# Caenorhabditis elegans CaeNaCin (Caenorhabditis bacteriocin) (cnc-8)

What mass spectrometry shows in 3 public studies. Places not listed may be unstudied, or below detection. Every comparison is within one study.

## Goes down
* day 5 vs day 1 of adulthood, wild type [whole adult C. elegans worms]: quantified only in WT day 1 (n=4)
* day 15 vs day 1 of adulthood, wild type [whole adult C. elegans worms]: quantified only in WT day 1 (n=4)
* tif-1A RNAi vs control RNAi at adult day 12 [whole adult Caenorhabditis elegans worms fed E. coli HT115]: 1.6-fold (n=5)
* metformin (100 mM) vs untreated, in wild-type worms [whole wild-type Caenorhabditis elegans worms grown on E. coli]: 1.7-fold (n=3)